## Proteome of kale cultivar K3 leaves harvested at the end of the night under LED lighting [1-348 of 5230]

Leaves were collected from plants of the kale cultivar K3 (Brassica oleracea var. sabellica) grown indoors under LED light at several intensities, and harvested just before lights-on (ZT23). Samples from the different light intensities are combined here. Proteins were identified against the reference proteome of a related B. oleracea variety, so many entries carry only domain-based or generic names.

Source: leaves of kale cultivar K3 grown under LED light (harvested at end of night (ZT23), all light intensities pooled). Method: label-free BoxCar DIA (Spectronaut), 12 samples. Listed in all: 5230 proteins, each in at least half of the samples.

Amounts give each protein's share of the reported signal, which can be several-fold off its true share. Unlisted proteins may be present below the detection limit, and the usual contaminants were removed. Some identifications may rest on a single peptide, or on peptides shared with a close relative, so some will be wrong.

rank	id	description	abundance (%)
1	RBCS	Ribulose bisphosphate carboxylase small chain	9.2
2	A0A0D3CEM3	Chlorophyll a-b binding protein, chloroplastic	4.5
3	A0A0D3BZL6	Ribulose bisphosphate carboxylase small chain	3.9
4	A0A0D3B5Q7	Histone H2A	2.6
5	A0A0D3AYU0	33 kDa subunit of oxygen evolving system of photosystem II	1.9
6	A0A0D3DAG3	Ribulose bisphosphate carboxylase large chain	1.6
7	A0A0D3BN26	Uncharacterized protein	1.5
8	A0A0D3B5W7	ATPase_AAA_core domain-containing protein	1.3
9	A0A0D3C8E5	Elongation factor 1-alpha	1.1
10	A0A0D2ZQG6	Ribulose bisphosphate carboxylase large chain	0.98
11	A0A0D3DX36	Chlorophyll a-b binding protein, chloroplastic	0.81
12	A0A0D3BE55	Photosystem II D2 protein	0.74
13	A0A0D3BZ71	Glutamine synthetase	0.6
14	A0A0D3CKS7	Phosphoglycerate kinase	0.59
15	A0A0D3CND4	Carbonic anhydrase	0.59
16	A0A0D3B7B3	RuBisCO large subunit-binding protein subunit alpha, chloroplastic	0.58
17	A0A0D3CFB6	Photosystem II CP43 reaction center protein	0.58
18	A0A0D3C9I2	Glyceraldehyde-3-phosphate dehydrogenase	0.58
19	A0A0D3AT72	Chlorophyll a-b binding protein, chloroplastic	0.57
20	A0A0D3B4U6	Chlorophyll a-b binding protein, chloroplastic	0.55
21	A0A0D3C580	ATPase_AAA_core domain-containing protein	0.55
22	A0A0D3BXN3	Sedoheptulose-1,7-bisphosphatase, chloroplastic	0.53
23	A0A0D3E051	Photosystem I reaction center subunit II, chloroplastic	0.51
24	A0A0D3BK57	Photosystem II CP47 reaction center protein	0.49
25	A0A0D3DYQ1	PsbP domain-containing protein	0.48
26	A0A0D3C8Q5	Epimerase domain-containing protein	0.48
27	A0A0D3DUP5	Transketolase	0.47
28	A0A0D3C9T6	Glyceraldehyde-3-phosphate dehydrogenase	0.47
29	A0A0D3D5L8	Photosystem I reaction center subunit III	0.45
30	A0A0D3BZ50	PSI subunit V	0.44
31	A0A0D3BBA2	(S)-2-hydroxy-acid oxidase	0.42
32	A0A0D3DP08	Ferredoxin	0.41
33	A0A0D3CNM2	Photosystem II 22 kDa protein, chloroplastic	0.4
34	A0A0D3CK91	(S)-2-hydroxy-acid oxidase	0.37
35	A0A0D3A0U9	Fructose-bisphosphate aldolase	0.36
36	A0A0D2ZWY3	Uncharacterized protein	0.35
37	A0A0D3C2P1	Histone H2B	0.34
38	A0A0D3AXF1	Sinigrinase	0.33
39	A0A0D3DMN8	Uncharacterized protein	0.33
40	A0A0D3CLT0	Chlorophyll a-b binding protein, chloroplastic	0.32
41	A0A0D3D530	H(+)-transporting two-sector ATPase	0.32
42	A0A0D3D7T0	Catalase	0.31
43	A0A0D3BQY2	Chlorophyll a-b binding protein, chloroplastic	0.3
44	A0A0D3CXS0	Sinigrinase	0.3
45	A0A0D3E2U4	Alanine--glyoxylate aminotransferase	0.29
46	A0A0D3A152	Serine hydroxymethyltransferase	0.29
47	A0A0D3A4L7	Elongation factor Tu	0.28
48	A0A0D3EEW1	Photosystem I	0.27
49	A0A0D3CVZ7	Glutathione S-transferase	0.26
50	A0A0D3BN92	RuBisCO large subunit-binding protein subunit beta, chloroplastic	0.26
51	A0A0D3D5W2	Chlorophyll a-b binding protein, chloroplastic	0.26
52	A0A0D3E520	Chlorophyll a-b binding protein, chloroplastic	0.25
53	A0A0D3DW83	Fructose-bisphosphate aldolase	0.25
54	A0A0D3A9B7	Clp R domain-containing protein	0.25
55	A0A0D3C4Y0	SOR_SNZ domain-containing protein	0.25
56	A0A0D3DSN3	Glutaredoxin-dependent peroxiredoxin	0.25
57	A0A0D3A2C6	Glycine cleavage system P protein	0.25
58	A0A0D3B033	40S ribosomal protein S4	0.24
59	A0A0D3DP25	Cytochrome f	0.24
60	A0A0D3ASN3	ATP synthase gamma chain, chloroplastic	0.23
61	A0A0D3AEF6	Thioredoxin-dependent peroxiredoxin	0.23
62	A0A0D3BJ43	Photosystem I reaction center subunit psaK, chloroplastic	0.22
63	A0A0D3B940	50S ribosomal protein L5, chloroplastic	0.22
64	A0A0D3B7W4	ATP synthase delta chain, chloroplastic	0.21
65	A0A0D3AFK9	40S ribosomal protein S3a	0.21
66	A0A0D3AT63	Large ribosomal subunit protein uL6 alpha-beta domain-containing protein	0.21
67	A0A0D3AJM6	5-methyltetrahydropteroyltriglutamate--homocysteine S-methyltransferase	0.2
68	A0A0D3AJ33	Carbonic anhydrase	0.2
69	A0A0D3CCN9	Aminotran_1_2 domain-containing protein	0.2
70	A0A0D3DNK7	Histone domain-containing protein	0.19
71	A0A0D3BQC7	Chlorophyll a-b binding protein, chloroplastic	0.19
72	A0A0D3BXQ9	Triosephosphate isomerase, cytosolic	0.19
73	A0A0D3DWB1	Uncharacterized protein	0.18
74	A0A0D3BL76	Catalase	0.18
75	A0A0D3AYT2	Ferredoxin--NADP(+) reductase	0.18
76	A0A0D3B9L3	40S ribosomal protein S16	0.18
77	A0A0D3B6F7	Large ribosomal subunit protein uL3c	0.17
78	A0A0D3A5X5	Uncharacterized protein	0.17
79	11271709	ATP synthase subunit alpha, mitochondrial	0.17
80	A0A0D3A2T1	40S ribosomal protein S6	0.17
81	A0A0D3EHZ6	Glutamine amidotransferase type-2 domain-containing protein	0.16
82	A0A0D3AXH2	Tr-type G domain-containing protein	0.16
83	A0A0D3DXW2	Aminomethyltransferase	0.16
84	A0A0D3B4F1	KH type-2 domain-containing protein	0.16
85	A0A0D3AHD4	Chlorophyll a-b binding protein, chloroplastic	0.16
86	A0A0D3B4U7	60S ribosomal protein L18a	0.16
87	A0A0D3A0W9	RRM domain-containing protein	0.16
88	A0A0D3DEK0	Ribosomal protein S7	0.16
89	A0A0D2ZPE9	Glyceraldehyde-3-phosphate dehydrogenase	0.16
90	A0A0D3DSX5	D-fructose-1,6-bisphosphate 1-phosphohydrolase	0.16
91	A0A0D3DV08	Peptidyl-prolyl cis-trans isomerase	0.15
92	A0A0D3D1J9	14_3_3 domain-containing protein	0.15
93	A0A0D3D116	Thioredoxin domain-containing protein	0.15
94	A0A0D3BWC2	Peptidyl-prolyl cis-trans isomerase	0.15
95	A0A0D3EEL1	5-methyltetrahydropteroyltriglutamate--homocysteine S-methyltransferase	0.15
96	A0A0D3AJG2	CN hydrolase domain-containing protein	0.15
97	A0A0D3AQH8	Geranylgeranyl reductase	0.15
98	A0A0D3BHT5	Chlorophyll a-b binding protein, chloroplastic	0.15
99	A0A0D3DUU3	Cysteine synthase	0.15
100	A0A0D3B544	Thioredoxin domain-containing protein	0.14
101	A0A0D2ZTX7	60S ribosomal protein L12	0.14
102	A0A0D3D4C8	Enoyl-[acyl-carrier-protein] reductase [NADH], chloroplastic	0.14
103	A0A0D3DKD8	Glyceraldehyde-3-phosphate dehydrogenase	0.14
104	A0A0D3DHS1	Catalase	0.14
105	A0A0D3AK84	20 kDa chaperonin, chloroplastic	0.14
106	A0A0D3CS70	Large ribosomal subunit protein uL6 alpha-beta domain-containing protein	0.14
107	A0A0D3CF58	Photosystem I reaction center subunit III	0.14
108	A0A0D3B0G3	(3R)-hydroxymyristoyl-[acyl-carrier-protein] dehydratase	0.14
109	A0A0D3C8Z9	Biotin carboxylase	0.13
110	A0A0D3CHW5	LRRNT_2 domain-containing protein	0.13
111	A0A0D3CDK7	Phosphoribulokinase	0.13
112	A0A0D3D368	Ribosomal_L2_C domain-containing protein	0.13
113	A0A0D3AIV0	ADP/ATP translocase	0.13
114	A0A0D3EGN0	Actin 7	0.13
115	A0A0D3BYK4	Small ribosomal subunit protein cS22	0.13
116	A0A0D2ZXA0	Apocytochr_F_N domain-containing protein	0.13
117	A0A0D3C5G6	Expansin	0.13
118	A0A0D3DYA3	Uncharacterized protein	0.12
119	A0A0D3BF86	Photosystem I reaction center subunit N, chloroplastic	0.12
120	A0A0D3ADT8	RNA helicase	0.12
121	A0A0D3D5N6	Uncharacterized protein	0.12
122	A0A0D3C8C6	40S ribosomal protein S15a	0.12
123	A0A0D3DZW9	S-adenosylmethionine synthase	0.12
124	A0A0D3C4U5	NAD(P)-bd_dom domain-containing protein	0.12
125	A0A0D3C2P6	Histone H4	0.12
126	A0A0D3E6G1	Tubulin beta chain	0.12
127	A0A0D3BWE5	Chlorophyll a-b binding protein, chloroplastic	0.12
128	A0A0D3BYD7	Fructose-bisphosphate aldolase	0.12
129	A0A0D3B420	Clp R domain-containing protein	0.12
130	A0A0D3BL52	NmrA domain-containing protein	0.12
131	A0A0D3E811	16 kDa subunit of oxygen evolving system of photosystem II	0.11
132	A0A0D3DJH9	RING-type E3 ubiquitin transferase	0.11
133	A0A0D2ZRQ6	Thioredoxin-dependent peroxiredoxin	0.11
134	A0A0D3AJV0	Glucose-1-phosphate adenylyltransferase	0.11
135	A0A0D3BCQ2	60S ribosomal protein L27	0.11
136	A0A0D3CPM5	Tubulin alpha chain	0.11
137	A0A0D3DBD3	Chlorophyll a-b binding protein, chloroplastic	0.11
138	A0A0D3DCM6	RNA helicase	0.11
139	A0A0D3DKC0	Serine hydroxymethyltransferase	0.1
140	A0A0D3BAR1	40S ribosomal protein S14	0.1
141	A0A0D3CDZ0	3-oxoacyl-[acyl-carrier-protein] reductase	0.1
142	A0A0D3B9M0	60S ribosomal protein L23	0.1
143	A0A0D3DIE9	Fructose-bisphosphate aldolase	0.1
144	A0A0D3AK03	Uncharacterized protein	0.1
145	A0A0D3CDV7	Large ribosomal subunit protein uL11c	0.1
146	A0A0D3B9T6	60S ribosomal protein L22-2	0.099
147	A0A0D3E7Y2	Ribosomal_L18e/L15P domain-containing protein	0.099
148	A0A0D3EGP4	Malate dehydrogenase	0.098
149	A0A0D3BW44	Epimerase domain-containing protein	0.098
150	A0A0D3D1V1	Phosphoglycerate kinase	0.098
151	A0A0D3AD38	TCTP domain-containing protein	0.097
152	A0A0D3A6M9	Fructose-bisphosphate aldolase	0.097
153	A0A0D3B8E0	Arginase	0.097
154	A0A0D3BNB0	Nucleoside diphosphate kinase	0.096
155	A0A0D3BDG0	Chlorophyll a-b binding protein, chloroplastic	0.095
156	A0A0D3CVY0	V-ATPase 69 kDa subunit	0.095
157	A0A0D3BW18	Large ribosomal subunit protein uL1c	0.093
158	A0A0D3E225	Glutamate-1-semialdehyde 2,1-aminomutase	0.093
159	A0A0D3A872	Sulfate adenylyltransferase	0.092
160	A0A0D3E2S9	AAI domain-containing protein	0.091
161	A0A0D3DYI1	Ribosomal_L16 domain-containing protein	0.09
162	A0A0D3AIY2	Mitochondrial phosphate transporter	0.09
163	A0A0D3DIT7	Malate dehydrogenase	0.089
164	A0A0D3B8D6	PEROXIDASE_4 domain-containing protein	0.089
165	A0A0D3A9C9	60S ribosomal protein L13	0.088
166	A0A0D3DCA0	Epimerase domain-containing protein	0.088
167	A0A0D3C1Q3	Aldedh domain-containing protein	0.088
168	A0A0D3AIF5	14_3_3 domain-containing protein	0.087
169	A0A0D3CS69	Actin	0.087
170	A0A0D3AI86	ATP synthase subunit beta	0.086
171	A0A0D3C7R2	Large ribosomal subunit protein uL6c	0.086
172	A0A0D3B080	Uncharacterized protein	0.086
173	A0A0D3BLL1	Aminotransferase class I/classII domain-containing protein	0.085
174	A0A0D3B9F5	40S ribosomal protein S7	0.085
175	A0A0D3AAQ4	Chlorophyll a-b binding protein, chloroplastic	0.085
176	A0A0D3AXH8	Uncharacterized protein	0.084
177	A0A0D3CYU7	glycerate dehydrogenase	0.084
178	A0A0D3A5R2	AMP-binding domain-containing protein	0.084
179	A0A0D3A9C6	Ribosomal_S17_N domain-containing protein	0.084
180	A0A0D3DL14	CYTB_CTER domain-containing protein	0.083
181	A0A0D3E7V5	HATPase_c domain-containing protein	0.083
182	A0A0D3BL41	Aminotran_1_2 domain-containing protein	0.082
183	A0A0D3DK72	Uncharacterized protein	0.082
184	A0A0D3A7I4	Ribosomal protein L15	0.082
185	A0A0D3DNL4	Uncharacterized protein	0.081
186	A0A0D3DJR5	Large ribosomal subunit protein uL18c	0.081
187	A0A0D3BXZ7	NADH-ubiquinone oxidoreductase chain 1	0.081
188	A0A0D3E413	Pyr_redox_2 domain-containing protein	0.081
189	A0A0D3AAH8	Ferredoxin	0.081
190	A0A0D3B727	Ubiquitin	0.081
191	A0A0D3EE13	EF1_GNE domain-containing protein	0.08
192	A0A0D3EDU6	40S ribosomal protein S8	0.08
193	A0A0D3EFY2	Uncharacterized protein	0.079
194	A0A0D3DJ59	AAA domain-containing protein	0.078
195	A0A0D3DGC8	SUI1 domain-containing protein	0.078
196	A0A0D3CV14	Transket_pyr domain-containing protein	0.077
197	A0A0D3BS61	Chlorophyll a-b binding protein, chloroplastic	0.077
198	A0A0D3C4R0	RRM domain-containing protein	0.077
199	A0A0D3A2Q4	Aspartate aminotransferase	0.076
200	A0A0D3CE45	Uncharacterized protein	0.076
201	A0A0D3BZB9	phosphoglycolate phosphatase	0.075
202	A0A0D3DR09	Phosphoglucomutase (alpha-D-glucose-1,6-bisphosphate-dependent)	0.075
203	A0A0D3D9N2	60S ribosomal protein L3	0.074
204	A0A0D3EHD9	Thioredoxin-dependent peroxiredoxin	0.074
205	A0A0D3CXG3	ADP-ribosylation factor	0.073
206	A0A0D3A5M6	Aminotran_1_2 domain-containing protein	0.073
207	A0A0D3CEL8	Diadenosine tetraphosphate synthetase	0.073
208	A0A0D3B1Z4	Hydrolase_4 domain-containing protein	0.072
209	A0A0D3EFP9	MFS domain-containing protein	0.072
210	A0A0D3DFT9	HATPase_c domain-containing protein	0.072
211	A0A0D3A8J3	50S ribosomal protein L9, chloroplastic	0.072
212	A0A0D3AIB3	Malate dehydrogenase	0.071
213	A0A0D3ARQ8	Glyceraldehyde-3-phosphate dehydrogenase	0.071
214	A0A0D3AUD9	Ribosomal protein L5 C-terminal domain-containing protein	0.071
215	A0A0D3CWK5	Small ribosomal subunit protein uS9c	0.071
216	A0A0D3BYU9	Adenosylhomocysteinase	0.071
217	A0A0D3CZB9	60S ribosomal protein L34	0.071
218	A0A0D3BNJ0	Glutathione transferase	0.07
219	A0A0D3B5A9	S-adenosylmethionine synthase	0.07
220	A0A0D3A6Q0	Mitochondrial import inner membrane translocase subunit TIM22	0.07
221	A0A0D3CYR2	AAA domain-containing protein	0.069
222	A0A0D3C357	H15 domain-containing protein	0.069
223	A0A0D3DQJ4	Vacuolar proton pump subunit B	0.068
224	A0A0D3B7Z1	Cupin_3 domain-containing protein	0.068
225	A0A0D3CAV9	ACT domain-containing protein	0.068
226	A0A0D3C9J5	V-type proton ATPase subunit C	0.067
227	A0A0D3DFZ9	Superoxide dismutase	0.067
228	A0A0D3DVN9	Aldedh domain-containing protein	0.067
229	A0A0D3C387	Glutathione transferase	0.067
230	A0A0D3C0C3	Large ribosomal subunit protein bL27c	0.066
231	A0A0D3CZW5	Peroxidase	0.065
232	A0A0D3B1F4	40S ribosomal protein S7	0.064
233	A0A0D3E138	DUF1995 domain-containing protein	0.064
234	A0A0D3DGP5	PNP_UDP_1 domain-containing protein	0.063
235	A0A0D3DKI8	50S ribosomal protein L21, chloroplastic	0.063
236	A0A0D3AHT8	40S ribosomal protein S17	0.063
237	A0A0D3BQ24	Ribosomal_S13_N domain-containing protein	0.062
238	A0A0D3EFY6	Protein RETICULATA-RELATED 4, chloroplastic	0.061
239	A0A0D3DFZ4	Mg-por_mtran_C domain-containing protein	0.061
240	A0A0D3B934	CAAD domain-containing protein	0.06
241	A0A0D3DW47	ATP synthase 24 kDa subunit, mitochondrial	0.06
242	A0A0D3BAC2	Cell division cycle protein 48 homolog	0.06
243	A0A0D3BP88	PAP_fibrillin domain-containing protein	0.06
244	A0A0D3CJZ8	Small ribosomal subunit protein bS20c	0.06
245	A0A0D3CLN1	Ribos_L4_asso_C domain-containing protein	0.06
246	A0A0D3A2N7	ATP synthase subunit b', chloroplastic	0.06
247	A0A0D3DTJ6	Ferritin	0.059
248	A0A0D3DCU5	DUF642 domain-containing protein	0.059
249	A0A0D3B4L2	ATP synthase subunit gamma, mitochondrial	0.059
250	A0A0D3D4E9	Aconitate hydratase	0.058
251	A0A0D3B0M4	Aspartate aminotransferase	0.058
252	A0A0D3D811	Ketol-acid reductoisomerase	0.058
253	A0A0D3BDK9	Alanine--glyoxylate aminotransferase	0.058
254	A0A0D3DSM2	Pyr_redox_2 domain-containing protein	0.058
255	A0A0D3DJ65	PsbP domain-containing protein	0.058
256	A0A0D3DT06	Peptidase A1 domain-containing protein	0.058
257	A0A0D3AK24	AAA domain-containing protein	0.057
258	A0A0D3CZD5	Ribosomal_L16 domain-containing protein	0.057
259	A0A0D3B7X1	40S ribosomal protein S18	0.057
260	A0A0D3BNJ7	60S ribosomal protein L7a	0.057
261	A0A0D3B5D5	RRM domain-containing protein	0.056
262	A0A0D3ANA7	Isocitrate dehydrogenase	0.056
263	A0A0D2ZPE6	Tonoplast intrinsic protein	0.056
264	A0A0D3AWA9	50S ribosomal protein L12, chloroplastic	0.056
265	A0A0D3CYL6	Glyoxalase I	0.055
266	A0A0D3BE26	Uncharacterized protein	0.055
267	A0A0D3A9U5	TPM_phosphatase domain-containing protein	0.055
268	A0A0D3E1S1	Calnexin homolog	0.055
269	A0A0D3BQG5	ATPase_AAA_core domain-containing protein	0.055
270	A0A0D3B6A6	S5 DRBM domain-containing protein	0.055
271	A0A0D3A302	FA_desaturase domain-containing protein	0.055
272	A0A0D3BY39	Peptidase A1 domain-containing protein	0.054
273	A0A0D3DNC9	Uncharacterized protein	0.053
274	A0A0D3E6B9	S-(hydroxymethyl)glutathione dehydrogenase	0.053
275	A0A0D2ZSM3	S4 RNA-binding domain-containing protein	0.053
276	A0A0D3E0R6	40S ribosomal protein S27	0.053
277	A0A0D3BB01	Phosphoglycerate kinase	0.053
278	A0A0D3B3T4	S10_plectin domain-containing protein	0.053
279	A0A0D3D4Q4	Glucose-1-phosphate adenylyltransferase	0.053
280	A0A0D3ADP1	(S)-2-hydroxy-acid oxidase	0.052
281	A0A0D3CD16	Uncharacterized protein	0.052
282	A0A0D3E4P3	Uncharacterized protein	0.052
283	A0A0D3D022	CRAL-TRIO domain-containing protein	0.052
284	A0A0D3EH13	Peptidase A1 domain-containing protein	0.052
285	A0A0D3A8W2	NAD(P)-bd_dom domain-containing protein	0.051
286	A0A0D3B360	HATPase_c domain-containing protein	0.051
287	A0A0D3D7E8	MBD domain-containing protein	0.051
288	A0A0D3D548	dihydroxy-acid dehydratase	0.051
289	A0A0D3E2V6	Peroxidase	0.05
290	A0A0D3B244	Germin-like protein	0.05
291	A0A0D3ANN2	50S ribosomal protein L22, chloroplastic	0.049
292	A0A0D3B096	Hydroxymethylbilane synthase	0.049
293	A0A0D3D8Y7	Epithiospecifier protein	0.048
294	A0A0D3EGW0	Hydroxymethylbilane synthase	0.048
295	A0A0D2ZT76	40S ribosomal protein S25	0.047
296	A0A0D3BWL2	Transketolase	0.047
297	A0A0D3EAP2	Thylakoid lumenal 17.4 kDa protein, chloroplastic	0.047
298	A0A0D3AV15	Uncharacterized protein	0.047
299	A0A0D3BRG9	Phosphopyruvate hydratase	0.047
300	A0A0D3AUP7	Mitochondrial carnitine/acylcarnitine carrier-like protein	0.046
301	A0A0D3BPV0	Sinigrinase	0.046
302	A0A0D3B926	Glyco_18 domain-containing protein	0.046
303	A0A0D3C143	PLAT domain-containing protein	0.045
304	A0A0D3CP20	Dihydrolipoyl dehydrogenase	0.045
305	A0A0D3C8E0	L-ascorbate peroxidase	0.045
306	A0A0D3CIQ7	Actin	0.045
307	A0A0D3BFR4	Aldedh domain-containing protein	0.045
308	A0A0D3EA69	Phosphoglucomutase (alpha-D-glucose-1,6-bisphosphate-dependent)	0.045
309	A0A0D3EEP0	GrpE protein homolog	0.045
310	A0A0D3BHU5	Malate dehydrogenase	0.044
311	A0A0D2ZQX7	S-adenosylmethionine synthase	0.044
312	A0A0D3DR99	Aldedh domain-containing protein	0.044
313	A0A0D3DTS5	Magnesium-protoporphyrin IX monomethyl ester (oxidative) cyclase	0.044
314	A0A0D3ARV3	Acetylornithine transaminase	0.044
315	A0A0D3C5W0	Phospholipase A1	0.044
316	A0A0D2ZUL6	Uncharacterized protein	0.044
317	A0A0D3D518	Uncharacterized protein	0.044
318	A0A0D3DWQ3	WD_REPEATS_REGION domain-containing protein	0.043
319	A0A0D3DDE4	Rhodanese domain-containing protein	0.043
320	A0A0D3DXS2	ATP-dependent Clp protease proteolytic subunit	0.043
321	A0A0D3BBB7	60S ribosomal protein L18a	0.043
322	A0A0D3CTH4	Pyr_redox_2 domain-containing protein	0.043
323	A0A0D3ALZ9	Peptidylprolyl isomerase	0.043
324	A0A0D3CLW8	DUF642 domain-containing protein	0.043
325	A0A0D3B0D7	Inorganic diphosphatase	0.043
326	A0A0D3E317	Peptidyl-prolyl cis-trans isomerase	0.043
327	A0A0D3BRT9	PAP_fibrillin domain-containing protein	0.043
328	A0A0D3DEA1	Uncharacterized protein	0.042
329	A0A0D3CQN2	Malate dehydrogenase	0.042
330	A0A0D3A4T4	16 kDa subunit of oxygen evolving system of photosystem II	0.041
331	A0A0D3BJF9	S-adenosylmethionine transporter	0.041
332	A0A0D3BLF4	D-3-phosphoglycerate dehydrogenase	0.041
333	A0A0D3A622	RRM domain-containing protein	0.041
334	A0A0D3E7X6	Phosphatase PP2A regulatory subunit A/Splicing factor 3B subunit 1-like HEAT repeat domain-containing protein	0.041
335	A0A0D3AD79	Ribosomal protein L37	0.041
336	A0A0D2ZTM7	YMF19 domain-containing protein	0.041
337	A0A0D3DE64	RRM domain-containing protein	0.041
338	A0A0D3E7C9	30S ribosomal protein S17, chloroplastic	0.041
339	A0A0D3DGE4	NADPH-protochlorophyllide oxidoreductase	0.041
340	A0A0D3D118	Plastocyanin	0.04
341	A0A0D3BPP8	60S ribosomal protein L7	0.04
342	A0A0D3BDD6	FAS1 domain-containing protein	0.04
343	A0A0D3B9K2	5-methyltetrahydropteroyltriglutamate--homocysteine S-methyltransferase	0.04
344	A0A0D3BST8	DLH domain-containing protein	0.04
345	A0A0D3AJG1	Rubredoxin-like domain-containing protein	0.04
346	A0A0D2ZSK2	ADP-ribosylation factor	0.04
347	A0A0D3E6C7	Acid phosphatase	0.039
348	A0A0D3AFV4	UTP--glucose-1-phosphate uridylyltransferase	0.039

Rubisco subunits, chlorophyll a/b-binding proteins and photosystem II core and oxygen-evolving proteins lead the list, as expected for green leaf tissue. Photorespiratory enzymes such as glycolate oxidase, serine hydroxymethyltransferase, alanine–glyoxylate aminotransferase and catalase rank high. Myrosinase (sinigrinase), which releases defensive products from glucosinolates in Brassica tissues, is also among the abundant proteins.